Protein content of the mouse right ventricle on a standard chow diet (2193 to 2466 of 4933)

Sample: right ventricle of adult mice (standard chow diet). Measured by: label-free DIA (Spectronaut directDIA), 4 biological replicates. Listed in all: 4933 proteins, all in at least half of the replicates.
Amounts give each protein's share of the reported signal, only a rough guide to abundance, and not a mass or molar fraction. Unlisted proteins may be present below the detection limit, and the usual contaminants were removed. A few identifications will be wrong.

| rank | gene name | accession | name | share (ppm) | seen in |
| --- | --- | --- | --- | --- | --- |
| 2193 | Lrrc10 | Q8K3W2 | Leucine-rich repeat-containing protein 10 | 11 | 4/4 |
| 2194 | Bub3 | Q9WVA3 | Mitotic checkpoint protein BUB3 | 11 | 4/4 |
| 2195 | Pls1 | Q3V0K9 | Plastin-1 | 11 | 4/4 |
| 2196 | Arhgap1 | Q5FWK3 | Rho GTPase-activating protein 1 | 11 | 4/4 |
| 2197 | Hnrnpa1 | P49312 | Heterogeneous nuclear ribonucleoprotein A1 | 11 | 4/4 |
| 2198 | Gatc | Q8CBY0 | Glutamyl-tRNA(Gln) amidotransferase subunit C, mitochondrial | 11 | 4/4 |
| 2199 | Mfn2 | Q80U63 | Mitofusin-2 | 11 | 4/4 |
| 2200 | Chp1 | P61022 | Calcineurin B homologous protein 1 | 11 | 4/4 |
| 2201 | Trnt1 | Q8K1J6 | CCA tRNA nucleotidyltransferase 1, mitochondrial | 11 | 4/4 |
| 2202 | Anks1a | P59672 | Ankyrin repeat and SAM domain-containing protein 1A | 11 | 4/4 |
| 2203 | Apex1 | P28352 | DNA repair nuclease/redox regulator APEX1 | 11 | 4/4 |
| 2204 | Timm10b | Q9WV96 | Mitochondrial import inner membrane translocase subunit Tim10 B | 11 | 4/4 |
| 2205 | Ap2s1 | P62743 | AP-2 complex subunit sigma | 11 | 4/4 |
| 2206 | Tsr2 | Q8C8T8 | Pre-rRNA-processing protein TSR2 homolog | 11 | 4/4 |
| 2207 | Cyrib | Q921M7 | CYFIP-related Rac1 interactor B | 11 | 4/4 |
| 2208 | Sf3b1 | G5E866 | Splicing factor 3b, subunit 1 | 11 | 4/4 |
| 2209 | Serpinf2 | Q61247 | Alpha-2-antiplasmin | 11 | 4/4 |
| 2210 | U2af1 | Q9D883 | Splicing factor U2AF 35 kDa subunit | 11 | 4/4 |
| 2211 | Mia3 | A0A0R4J2D3 | MIA SH3 domain ER export factor 3 | 11 | 4/4 |
| 2212 | Sec23ip | G3X928 | Sec23 interacting protein | 11 | 4/4 |
| 2213 | Anpep | P97449 | Aminopeptidase N | 11 | 4/4 |
| 2214 | Celf2 | Q9Z0H4 | CUGBP Elav-like family member 2 | 11 | 4/4 |
| 2215 | Oma1 | Q9D8H7 | Metalloendopeptidase OMA1, mitochondrial | 11 | 4/4 |
| 2216 | Fam234a | Q8C0Z1 | Protein FAM234A | 11 | 4/4 |
| 2217 | Pycr3 | Q9DCC4 | Pyrroline-5-carboxylate reductase 3 | 11 | 4/4 |
| 2218 | Hnmt | Q91VF2 | Histamine N-methyltransferase | 11 | 4/4 |
| 2219 | Samhd1 | Q60710 | Deoxynucleoside triphosphate triphosphohydrolase SAMHD1 | 11 | 4/4 |
| 2220 | Bcam | Q9R069 | Basal cell adhesion molecule | 11 | 4/4 |
| 2221 | Ramp2 | F6YPZ1 | Receptor (calcitonin) activity modifying protein 2 | 11 | 4/4 |
| 2222 | Fv1 | P70213 | Friend virus susceptibility protein 1 | 11 | 4/4 |
| 2223 | Yme1l1 | O88967 | ATP-dependent zinc metalloprotease YME1L1 | 11 | 4/4 |
| 2224 | Slc25a46 | Q9CQS4 | Mitochondrial outer membrane protein SLC25A46 | 11 | 4/4 |
| 2225 | Stat3 | P42227 | Signal transducer and activator of transcription 3 | 11 | 4/4 |
| 2226 | Mrps25 | Q9D125 | Small ribosomal subunit protein mS25 | 11 | 4/4 |
| 2227 | Appl1 | Q8K3H0 | DCC-interacting protein 13-alpha | 11 | 4/4 |
| 2228 | Scfd1 | Q8BRF7 | Sec1 family domain-containing protein 1 | 11 | 4/4 |
| 2229 | Bcap29 | Q61334 | B-cell receptor-associated protein 29 | 11 | 4/4 |
| 2230 | Hsbp1 | Q9CQZ1 | Heat shock factor-binding protein 1 | 11 | 4/4 |
| 2231 | Gorasp2 | Q99JX3 | Golgi reassembly-stacking protein 2 | 11 | 4/4 |
| 2232 | Mrc1 | Q61830 | Macrophage mannose receptor 1 | 11 | 4/4 |
| 2233 | Rab35 | Q6PHN9 | Ras-related protein Rab-35 | 11 | 4/4 |
| 2234 | Snx2 | Q9CWK8 | Sorting nexin-2 | 11 | 4/4 |
| 2235 | Dcun1d2 | Q8BZJ7 | DCN1-like protein 2 | 11 | 4/4 |
| 2236 | Fbxo6 | Q9QZN4 | F-box only protein 6 | 11 | 4/4 |
| 2237 | Mapk15 | Q80Y86 | Mitogen-activated protein kinase 15 | 11 | 4/4 |
| 2238 | Cstb | Q62426 | Cystatin-B | 11 | 4/4 |
| 2239 | Sncg | Q9Z0F7 | Gamma-synuclein | 10 | 4/4 |
| 2240 | Ubr4 | A2AN08 | E3 ubiquitin-protein ligase UBR4 | 10 | 4/4 |
| 2241 | Cox19 | Q8K0C8 | Cytochrome c oxidase assembly protein COX19 | 10 | 4/4 |
| 2242 | Mrps26 | Q80ZS3 | Small ribosomal subunit protein mS26 | 10 | 4/4 |
| 2243 | Hars2 | Q99KK9 | Histidine--tRNA ligase, mitochondrial | 10 | 4/4 |
| 2244 | Anp32e | P97822 | Acidic leucine-rich nuclear phosphoprotein 32 family member E | 10 | 4/4 |
| 2245 | Strn4 | P58404 | Striatin-4 | 10 | 4/4 |
| 2246 | Gatb | Q99JT1 | Glutamyl-tRNA(Gln) amidotransferase subunit B, mitochondrial | 10 | 4/4 |
| 2247 | Atp6v0a1 | Q9Z1G4 | V-type proton ATPase 116 kDa subunit a 1 | 10 | 4/4 |
| 2248 | Cbx3 | P23198 | Chromobox protein homolog 3 | 10 | 4/4 |
| 2249 | Tmco1 | Q921L3 | Calcium load-activated calcium channel | 10 | 4/4 |
| 2250 | Luc7l2 | Q7TNC4 | Putative RNA-binding protein Luc7-like 2 | 10 | 4/4 |
| 2251 | Cutc | Q9D8X1 | Copper homeostasis protein cutC homolog | 10 | 4/4 |
| 2252 | Homer1 | Q9Z2Y3 | Homer protein homolog 1 | 10 | 4/4 |
| 2253 | Pyurf | Q9D1C3 | Protein preY, mitochondrial | 10 | 4/4 |
| 2254 | Mtm1 | Q9Z2C5 | Myotubularin | 10 | 4/4 |
| 2255 | Ppp2r3a | B2RXC8 | 3222402P14Rik protein | 10 | 4/4 |
| 2256 | Cars1 | Q9ER72 | Cysteine--tRNA ligase, cytoplasmic | 10 | 4/4 |
| 2257 | Hycc1 | Q6P9N1 | Hyccin | 10 | 4/4 |
| 2258 | Impdh2 | P24547 | Inosine-5'-monophosphate dehydrogenase 2 | 10 | 4/4 |
| 2259 | Tra2b | P62996 | Transformer-2 protein homolog beta | 10 | 4/4 |
| 2260 | Sbk2 | P0C5K1 | Serine/threonine-protein kinase SBK2 | 10 | 4/4 |
| 2261 | Bak1 | O08734 | Bcl-2 homologous antagonist/killer | 10 | 4/4 |
| 2262 | Psmd5 | Q8BJY1 | 26S proteasome non-ATPase regulatory subunit 5 | 10 | 4/4 |
| 2263 | Mlf2 | Q99KX1 | Myeloid leukemia factor 2 | 10 | 4/4 |
| 2264 | Ssb | P32067 | Lupus La protein homolog | 10 | 4/4 |
| 2265 | Carnmt1 | Q80UY1 | Carnosine N-methyltransferase | 10 | 4/4 |
| 2266 | Nenf | Q9CQ45 | Neudesin | 10 | 4/4 |
| 2267 | Scamp1 | Q8K021 | Secretory carrier-associated membrane protein 1 | 10 | 4/4 |
| 2268 | Plxnb2 | B2RXS4 | Plexin-B2 | 10 | 4/4 |
| 2269 | Pnpo | Q91XF0 | Pyridoxine-5'-phosphate oxidase | 10 | 4/4 |
| 2270 | Map2k1 | P31938 | Dual specificity mitogen-activated protein kinase kinase 1 | 10 | 4/4 |
| 2271 | Ilf3 | Q9Z1X4 | Interleukin enhancer-binding factor 3 | 10 | 4/4 |
| 2272 | Pter | Q60866 | N-acetyltaurine hydrolase | 10 | 4/4 |
| 2273 | Ldah | Q8BVA5 | Lipid droplet-associated hydrolase | 10 | 4/4 |
| 2274 | Dctn6 | D3Z6H3 | Dynactin subunit 6 | 10 | 4/4 |
| 2275 | Septin9 | Q80UG5 | Septin-9 | 10 | 4/4 |
| 2276 | Cotl1 | Q9CQI6 | Coactosin-like protein | 10 | 4/4 |
| 2277 | Nhlrc2 | Q8BZW8 | NHL repeat-containing protein 2 | 10 | 4/4 |
| 2278 | Sephs1 | Q8BH69 | Selenide, water dikinase 1 | 10 | 4/4 |
| 2279 | Gphn | Q8BUV3 | Gephyrin | 10 | 4/4 |
| 2280 | Gpaa1 | Q9WTK3 | GPI-anchor transamidase component GPAA1 | 10 | 4/4 |
| 2281 | Hsdl1 | Q8BTX9 | Inactive hydroxysteroid dehydrogenase-like protein 1 | 10 | 4/4 |
| 2282 | Sf3a1 | Q8K4Z5 | Splicing factor 3A subunit 1 | 10 | 4/4 |
| 2283 | Edc4 | G5E896 | Enhancer of mRNA-decapping protein 4 | 10 | 4/4 |
| 2284 | Hacd1 | B9EHK9 | Very-long-chain (3R)-3-hydroxyacyl-CoA dehydratase | 10 | 4/4 |
| 2285 | Ruvbl1 | P60122 | RuvB-like 1 | 10 | 4/4 |
| 2286 | Ppp2r1b | Q7TNP2 | Serine/threonine-protein phosphatase 2A 65 kDa regulatory subunit A beta isoform | 10 | 3/4 |
| 2287 | Alpl | P09242 | Alkaline phosphatase, tissue-nonspecific isozyme | 10 | 4/4 |
| 2288 | Bnip3 | O55003 | BCL2/adenovirus E1B 19 kDa protein-interacting protein 3 | 10 | 4/4 |
| 2289 | Hmga1 | P17095 | High mobility group protein HMG-I/HMG-Y | 10 | 4/4 |
| 2290 | Adam10 | O35598 | Disintegrin and metalloproteinase domain-containing protein 10 | 10 | 4/4 |
| 2291 | Gga1 | Q8R0H9 | ADP-ribosylation factor-binding protein GGA1 | 10 | 4/4 |
| 2292 | Acin1 | Q9JIX8 | Apoptotic chromatin condensation inducer in the nucleus | 10 | 4/4 |
| 2293 | Atxn2 | O70305 | Ataxin-2 | 10 | 4/4 |
| 2294 | Dusp23 | Q6NT99 | Dual specificity protein phosphatase 23 | 10 | 4/4 |
| 2295 | Arhgef7 | Q9ES28 | Rho guanine nucleotide exchange factor 7 | 9.9 | 4/4 |
| 2296 | Tars1 | Q9D0R2 | Threonine--tRNA ligase 1, cytoplasmic | 9.9 | 4/4 |
| 2297 | Gaa | P70699 | Lysosomal alpha-glucosidase | 9.9 | 4/4 |
| 2298 | C9 | P06683 | Complement component C9 | 9.9 | 4/4 |
| 2299 | Iigp1 | Q9QZ85 | Interferon-inducible GTPase 1 | 9.9 | 4/4 |
| 2300 | Ap1m1 | P35585 | AP-1 complex subunit mu-1 | 9.9 | 4/4 |
| 2301 | Gcn1 | E9PVA8 | Stalled ribosome sensor GCN1 | 9.9 | 4/4 |
| 2302 | Mob2 | Q8VI63 | MOB kinase activator 2 | 9.8 | 4/4 |
| 2303 | Coro1c | Q9WUM4 | Coronin-1C | 9.8 | 4/4 |
| 2304 | Afm | O89020 | Afamin | 9.8 | 4/4 |
| 2305 | Grcc10 | O35127 | Protein C10 | 9.8 | 4/4 |
| 2306 | Pkig | O70139 | cAMP-dependent protein kinase inhibitor gamma | 9.8 | 4/4 |
| 2307 | Emc4 | Q9CZX9 | ER membrane protein complex subunit 4 | 9.8 | 4/4 |
| 2308 | Map2k2 | Q63932 | Dual specificity mitogen-activated protein kinase kinase 2 | 9.8 | 4/4 |
| 2309 | Mt2 | P02798 | Metallothionein-2 | 9.8 | 4/4 |
| 2310 | Ppip5k2 | E9Q9J4 | Inositol hexakisphosphate and diphosphoinositol-pentakisphosphate kinase | 9.8 | 4/4 |
| 2311 | Palm | Q9Z0P4 | Paralemmin-1 | 9.8 | 4/4 |
| 2312 | Vamp5 | Q9Z2P8 | Vesicle-associated membrane protein 5 | 9.8 | 4/4 |
| 2313 | Syngr1 | O55100 | Synaptogyrin-1 | 9.7 | 4/4 |
| 2314 | Mob4 | E0CYJ0 | MOB-like protein phocein | 9.7 | 4/4 |
| 2315 | Top1 | Q04750 | DNA topoisomerase 1 | 9.7 | 4/4 |
| 2316 | Slc20a2 | Q80UP8 | Sodium-dependent phosphate transporter 2 | 9.7 | 4/4 |
| 2317 | Scp2 | P32020 | Sterol carrier protein 2 | 9.7 | 4/4 |
| 2318 | Cfi | Q61129 | Complement factor I | 9.7 | 4/4 |
| 2319 | Emc2 | Q9CRD2 | ER membrane protein complex subunit 2 | 9.7 | 4/4 |
| 2320 | Ndufaf6 | A2AIL4 | NADH dehydrogenase (ubiquinone) complex I, assembly factor 6 | 9.7 | 4/4 |
| 2321 | Kpna1 | Q60960 | Importin subunit alpha-5 | 9.6 | 4/4 |
| 2322 | Golga4 | Q91VW5 | Golgin subfamily A member 4 | 9.6 | 4/4 |
| 2323 | Nup93 | Q8BJ71 | Nuclear pore complex protein Nup93 | 9.6 | 4/4 |
| 2324 | Inpp5a | Q7TNC9 | Inositol polyphosphate-5-phosphatase A | 9.6 | 4/4 |
| 2325 | Api5 | O35841 | Apoptosis inhibitor 5 | 9.6 | 4/4 |
| 2326 | Trak1 | Q6PD31 | Trafficking kinesin-binding protein 1 | 9.6 | 4/4 |
| 2327 | Ccz1 | Q8C1Y8 | Vacuolar fusion protein CCZ1 homolog | 9.6 | 4/4 |
| 2328 | Ctsc | P97821 | Dipeptidyl peptidase 1 | 9.6 | 4/4 |
| 2329 | Tefm | Q5SSK3 | Transcription elongation factor, mitochondrial | 9.6 | 4/4 |
| 2330 | Hectd1 | F8WIE5 | E3 ubiquitin-protein ligase | 9.6 | 4/4 |
| 2331 | Gng10 | Q9CXP8 | Guanine nucleotide-binding protein G(I)/G(S)/G(O) subunit gamma-10 | 9.5 | 4/4 |
| 2332 | Cebpzos | Q8BTE5 | Protein CEBPZOS | 9.5 | 4/4 |
| 2333 | Prkab1 | Q9R078 | 5'-AMP-activated protein kinase subunit beta-1 | 9.5 | 4/4 |
| 2334 | Scamp3 | O35609 | Secretory carrier-associated membrane protein 3 | 9.5 | 4/4 |
| 2335 | Gm27029 | A2A4P4 | Predicted gene, 27029 | 9.5 | 4/4 |
| 2336 | Epdr1 | Q99M71 | Mammalian ependymin-related protein 1 | 9.5 | 4/4 |
| 2337 | Lgmn | O89017 | Legumain | 9.5 | 4/4 |
| 2338 | Ube2v2 | Q9D2M8 | Ubiquitin-conjugating enzyme E2 variant 2 | 9.4 | 4/4 |
| 2339 | Nudt4 | Q8R2U6 | Diphosphoinositol polyphosphate phosphohydrolase 2 | 9.4 | 4/4 |
| 2340 | Asah1 | Q9WV54 | Acid ceramidase | 9.4 | 4/4 |
| 2341 | Cstf2 | Q8BIQ5 | Cleavage stimulation factor subunit 2 | 9.4 | 4/4 |
| 2342 | Tspo | P50637 | Translocator protein | 9.4 | 3/4 |
| 2343 | Nln | Q91YP2 | Neurolysin, mitochondrial | 9.4 | 4/4 |
| 2344 | Mark2 | Q05512 | Serine/threonine-protein kinase MARK2 | 9.4 | 4/4 |
| 2345 | Nt5c | Q9JM14 | 5'(3')-deoxyribonucleotidase, cytosolic type | 9.4 | 4/4 |
| 2346 | Ppcs | Q8VDG5 | Phosphopantothenate--cysteine ligase | 9.4 | 4/4 |
| 2347 | Lyrm9 | Q3UN90 | LYR motif-containing protein 9 | 9.3 | 4/4 |
| 2348 | Ptbp1 | P17225 | Polypyrimidine tract-binding protein 1 | 9.3 | 4/4 |
| 2349 | Wasf2 | Q8BH43 | Actin-binding protein WASF2 | 9.3 | 4/4 |
| 2350 | Paip1 | F6Y616 | Polyadenylate binding protein-interacting protein 1 | 9.3 | 4/4 |
| 2351 | Vars2 | Q3U2A8 | Valine--tRNA ligase, mitochondrial | 9.3 | 4/4 |
| 2352 | Armc10 | Q9D0L7 | Armadillo repeat-containing protein 10 | 9.3 | 4/4 |
| 2353 | Mesd | Q9ERE7 | LRP chaperone MESD | 9.3 | 4/4 |
| 2354 | mt-Nd2 | P03893 | NADH-ubiquinone oxidoreductase chain 2 | 9.3 | 4/4 |
| 2355 | Prnp | P04925 | Major prion protein | 9.3 | 4/4 |
| 2356 | Smc1a | Q9CU62 | Structural maintenance of chromosomes protein 1A | 9.3 | 4/4 |
| 2357 | Steap4 | Q923B6 | Metalloreductase STEAP4 | 9.3 | 4/4 |
| 2358 | Znf207 | Q9JMD0 | BUB3-interacting and GLEBS motif-containing protein ZNF207 | 9.3 | 4/4 |
| 2359 | Serping1 | P97290 | Plasma protease C1 inhibitor | 9.3 | 4/4 |
| 2360 | Arhgef1 | Q61210 | Rho guanine nucleotide exchange factor 1 | 9.3 | 4/4 |
| 2361 | Aak1 | Q3UHJ0 | AP2-associated protein kinase 1 | 9.3 | 4/4 |
| 2362 | Cdk5 | P49615 | Cyclin-dependent kinase 5 | 9.3 | 4/4 |
| 2363 | Lrpap1 | P55302 | Alpha-2-macroglobulin receptor-associated protein | 9.3 | 4/4 |
| 2364 | Sec13 | Q9D1M0 | Protein SEC13 homolog | 9.3 | 4/4 |
| 2365 | Mfge8 | P21956 | Lactadherin | 9.3 | 4/4 |
| 2366 | Gbp2 | Q9Z0E6 | Guanylate-binding protein 2 | 9.3 | 4/4 |
| 2367 | Smpd2 | O70572 | Sphingomyelin phosphodiesterase 2 | 9.2 | 4/4 |
| 2368 | Sec61a1 | P61620 | Protein transport protein Sec61 subunit alpha isoform 1 | 9.2 | 4/4 |
| 2369 | Cdc34 | Q8CFI2 | Ubiquitin-conjugating enzyme E2 R1 | 9.2 | 4/4 |
| 2370 | Snf8 | Q9CZ28 | Vacuolar-sorting protein SNF8 | 9.2 | 4/4 |
| 2371 | H3c2 | P84228 | Histone H3.2 | 9.2 | 4/4 |
| 2372 | Aga | Q64191 | N(4)-(beta-N-acetylglucosaminyl)-L-asparaginase | 9.2 | 4/4 |
| 2373 | Sirt2 | Q8VDQ8 | NAD-dependent protein deacetylase sirtuin-2 | 9.2 | 4/4 |
| 2374 | Lims2 | Q91XD2 | LIM and senescent cell antigen-like-containing domain protein 2 | 9.2 | 4/4 |
| 2375 | Tax1bp3 | Q9DBG9 | Tax1-binding protein 3 | 9.2 | 4/4 |
| 2376 | Ppox | P51175 | Protoporphyrinogen oxidase | 9.2 | 4/4 |
| 2377 | FAM120A | Q6A0A9 | Constitutive coactivator of PPAR-gamma-like protein 1 | 9.1 | 4/4 |
| 2378 | Trmt10c | Q3UFY8 | tRNA methyltransferase 10 homolog C | 9.1 | 4/4 |
| 2379 | Ubqln4 | Q99NB8 | Ubiquilin-4 | 9.1 | 4/4 |
| 2380 | Rnps1 | Q99M28 | RNA-binding protein with serine-rich domain 1 | 9.1 | 4/4 |
| 2381 | Ube2r2 | Q6ZWZ2 | Ubiquitin-conjugating enzyme E2 R2 | 9.1 | 4/4 |
| 2382 | Zmpste24 | Q80W54 | CAAX prenyl protease 1 homolog | 9.1 | 4/4 |
| 2383 | Myg1 | Q9JK81 | MYG1 exonuclease | 9.1 | 4/4 |
| 2384 | Cdip1 | Q9DB75 | Cell death-inducing p53-target protein 1 | 9.1 | 4/4 |
| 2385 | COA4 | Q8BT51 | Cytochrome c oxidase assembly factor 4 homolog, mitochondrial | 9.1 | 4/4 |
| 2386 | Col11a1 | Q61245 | Collagen alpha-1(XI) chain | 9.1 | 4/4 |
| 2387 | Hspbp1 | Q99P31 | Hsp70-binding protein 1 | 9.1 | 4/4 |
| 2388 | Camk2g | Q923T9 | Calcium/calmodulin-dependent protein kinase type II subunit gamma | 9.1 | 4/4 |
| 2389 | Rock2 | F8VPK5 | Rho-associated protein kinase | 9.1 | 4/4 |
| 2390 | Mrps12 | O35680 | Small ribosomal subunit protein uS12m | 9.1 | 4/4 |
| 2391 | Q91V76 | Q91V76 | Ester hydrolase C11orf54 homolog | 9.1 | 4/4 |
| 2392 | Polr2m | A0A3B2WBC6 | Polymerase (RNA) II (DNA directed) polypeptide M | 9 | 4/4 |
| 2393 | Prmt5 | A0A0R4J049 | Protein arginine N-methyltransferase 5 | 9 | 4/4 |
| 2394 | Hnrnpul1 | Q8VDM6 | Heterogeneous nuclear ribonucleoprotein U-like protein 1 | 9 | 4/4 |
| 2395 | Dbnl | Q62418 | Drebrin-like protein | 9 | 4/4 |
| 2396 | Acox3 | Q9EPL9 | Peroxisomal acyl-coenzyme A oxidase 3 | 9 | 4/4 |
| 2397 | Oga | Q9EQQ9 | Protein O-GlcNAcase | 9 | 4/4 |
| 2398 | Ddx17 | Q501J6 | Probable ATP-dependent RNA helicase DDX17 | 9 | 4/4 |
| 2399 | Vps28 | Q9D1C8 | Vacuolar protein sorting-associated protein 28 homolog | 9 | 4/4 |
| 2400 | Sarnp | Q9D1J3 | SAP domain-containing ribonucleoprotein | 9 | 4/4 |
| 2401 | Mrpl27 | Q99N92 | Large ribosomal subunit protein bL27m | 9 | 4/4 |
| 2402 | Top2b | Q64511 | DNA topoisomerase 2-beta | 9 | 4/4 |
| 2403 | Abcd1 | P48410 | ATP-binding cassette sub-family D member 1 | 8.9 | 4/4 |
| 2404 | Mrpl54 | Q9CPW3 | Large ribosomal subunit protein mL54 | 8.9 | 4/4 |
| 2405 | Cyfip1 | Q7TMB8 | Cytoplasmic FMR1-interacting protein 1 | 8.9 | 4/4 |
| 2406 | Tstd3 | Q9D0B5 | Thiosulfate sulfurtransferase/rhodanese-like domain-containing protein 3 | 8.9 | 4/4 |
| 2407 | Isg15 | Q64339 | Ubiquitin-like protein ISG15 | 8.9 | 4/4 |
| 2408 | Tesc | Q9JKL5 | Calcineurin B homologous protein 3 | 8.9 | 4/4 |
| 2409 | Cspg4 | Q8VHY0 | Chondroitin sulfate proteoglycan 4 | 8.9 | 4/4 |
| 2410 | Prps1 | Q9D7G0 | Ribose-phosphate pyrophosphokinase 1 | 8.9 | 4/4 |
| 2411 | Cacnb2 | Q8CC27 | Voltage-dependent L-type calcium channel subunit beta-2 | 8.9 | 4/4 |
| 2412 | Thtpa | Q8JZL3 | Thiamine-triphosphatase | 8.9 | 4/4 |
| 2413 | Kif5b | Q61768 | Kinesin-1 heavy chain | 8.9 | 4/4 |
| 2414 | Cd2ap | Q9JLQ0 | CD2-associated protein | 8.9 | 4/4 |
| 2415 | Tppp | Q7TQD2 | Tubulin polymerization-promoting protein | 8.9 | 4/4 |
| 2416 | Acbd3 | Q8BMP6 | Golgi resident protein GCP60 | 8.9 | 4/4 |
| 2417 | Mrps18c | Q8R2L5 | Small ribosomal subunit protein bS18m | 8.9 | 4/4 |
| 2418 | Pgm3 | Q9CYR6 | Phosphoacetylglucosamine mutase | 8.8 | 4/4 |
| 2419 | Gsk3a | Q2NL51 | Glycogen synthase kinase-3 alpha | 8.8 | 4/4 |
| 2420 | Mrps2 | Q924T2 | Small ribosomal subunit protein uS2m | 8.8 | 4/4 |
| 2421 | Ahcyl1 | Q80SW1 | S-adenosylhomocysteine hydrolase-like protein 1 | 8.8 | 4/4 |
| 2422 | Esyt2 | Q3TZZ7 | Extended synaptotagmin-2 | 8.8 | 4/4 |
| 2423 | Ly6a | P05533 | Lymphocyte antigen 6A-2/6E-1 | 8.8 | 4/4 |
| 2424 | Coasy | Q9DBL7 | Bifunctional coenzyme A synthase | 8.8 | 4/4 |
| 2425 | Bag1 | Q60739 | BAG family molecular chaperone regulator 1 | 8.8 | 4/4 |
| 2426 | Marchf5 | Q3KNM2 | E3 ubiquitin-protein ligase MARCHF5 | 8.8 | 4/4 |
| 2427 | Me1 | P06801 | NADP-dependent malic enzyme | 8.8 | 4/4 |
| 2428 | Pepd | Q11136 | Xaa-Pro dipeptidase | 8.8 | 4/4 |
| 2429 | Gcat | O88986 | 2-amino-3-ketobutyrate coenzyme A ligase, mitochondrial | 8.8 | 4/4 |
| 2430 | Csnk1a1 | Q8BK63 | Casein kinase I isoform alpha | 8.8 | 4/4 |
| 2431 | Ktn1 | F8VQC7 | Kinectin 1 | 8.8 | 4/4 |
| 2432 | Chchd1 | Q9CQA6 | Small ribosomal subunit protein mS37 | 8.7 | 4/4 |
| 2433 | Card19 | Q9D1I2 | Caspase recruitment domain-containing protein 19 | 8.7 | 4/4 |
| 2434 | Adprs | Q8CG72 | ADP-ribosylhydrolase ARH3 | 8.7 | 4/4 |
| 2435 | Map2k4 | P47809 | Dual specificity mitogen-activated protein kinase kinase 4 | 8.7 | 4/4 |
| 2436 | Rab11fip5 | A0A0N4SW73 | RAB11 family interacting protein 5 (class I) | 8.7 | 4/4 |
| 2437 | Lgals9 | O08573 | Galectin-9 | 8.7 | 4/4 |
| 2438 | Smim8 | Q9CQQ0 | Small integral membrane protein 8 | 8.7 | 4/4 |
| 2439 | Erap1 | Q9EQH2 | Endoplasmic reticulum aminopeptidase 1 | 8.7 | 4/4 |
| 2440 | Grb14 | Q9JLM9 | Growth factor receptor-bound protein 14 | 8.7 | 4/4 |
| 2441 | Eif3m | Q99JX4 | Eukaryotic translation initiation factor 3 subunit M | 8.6 | 4/4 |
| 2442 | Phldb1 | Q6PDH0 | Pleckstrin homology-like domain family B member 1 | 8.6 | 4/4 |
| 2443 | Eif5b | Q05D44 | Eukaryotic translation initiation factor 5B | 8.6 | 4/4 |
| 2444 | Cacna1c | A0A087WSE7 | Voltage-dependent L-type calcium channel subunit alpha | 8.6 | 4/4 |
| 2445 | Aars1 | Q8BGQ7 | Alanine--tRNA ligase, cytoplasmic | 8.6 | 4/4 |
| 2446 | Carhsp1 | Q9CR86 | Calcium-regulated heat stable protein 1 | 8.6 | 4/4 |
| 2447 | Puf60 | Q3UEB3 | Poly(U)-binding-splicing factor PUF60 | 8.6 | 4/4 |
| 2448 | Vwf | Q8CIZ8 | von Willebrand factor | 8.6 | 4/4 |
| 2449 | D3Ertd751e | Q8BGN2 | UPF0462 protein C4orf33 homolog | 8.6 | 4/4 |
| 2450 | Cmc4 | Q61908 | Cx9C motif-containing protein 4 | 8.6 | 4/4 |
| 2451 | Pgm2 | Q7TSV4 | Phosphopentomutase | 8.6 | 4/4 |
| 2452 | Lsm8 | Q6ZWM4 | U6 snRNA-associated Sm-like protein LSm8 | 8.6 | 4/4 |
| 2453 | Ambp | Q07456 | Protein AMBP | 8.6 | 4/4 |
| 2454 | Nt5c3b | Q3UFY7 | 7-methylguanosine phosphate-specific 5'-nucleotidase | 8.6 | 4/4 |
| 2455 | Copg1 | Q9QZE5 | Coatomer subunit gamma-1 | 8.6 | 4/4 |
| 2456 | Nudt6 | Q8CH40 | Nucleoside diphosphate-linked moiety X motif 6 | 8.6 | 4/4 |
| 2457 | Mrpl19 | Q9D338 | Large ribosomal subunit protein bL19m | 8.5 | 4/4 |
| 2458 | Chchd5 | Q9CQP3 | Coiled-coil-helix-coiled-coil-helix domain-containing protein 5 | 8.5 | 4/4 |
| 2459 | Rabgap1l | A6H6A9 | Rab GTPase-activating protein 1-like | 8.5 | 3/4 |
| 2460 | Ddx6 | P54823 | Probable ATP-dependent RNA helicase DDX6 | 8.5 | 4/4 |
| 2461 | Gnai3 | Q9DC51 | Guanine nucleotide-binding protein G(i) subunit alpha-3 | 8.5 | 4/4 |
| 2462 | Pspc1 | Q8R326 | Paraspeckle component 1 | 8.5 | 4/4 |
| 2463 | Ccdc47 | Q9D024 | PAT complex subunit CCDC47 | 8.5 | 4/4 |
| 2464 | Ppp2r5e | Q61151 | Serine/threonine-protein phosphatase 2A 56 kDa regulatory subunit epsilon isoform | 8.5 | 4/4 |
| 2465 | Yes1 | Q04736 | Tyrosine-protein kinase Yes | 8.5 | 4/4 |
| 2466 | Pycard | Q9EPB4 | Apoptosis-associated speck-like protein containing a CARD | 8.5 | 4/4 |